**Neurospora crassa adh-1, Alcohol dehydrogenase 1**

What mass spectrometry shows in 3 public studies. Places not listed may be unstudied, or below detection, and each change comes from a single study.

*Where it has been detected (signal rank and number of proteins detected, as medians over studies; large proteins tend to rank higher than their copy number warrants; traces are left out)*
• conidia: rank 69 of 3600 (1 study)
• cultured cells: rank 160 of 3200 (2 studies, 9 to 300)
• mycelium: rank 820 of 3600 (1 study)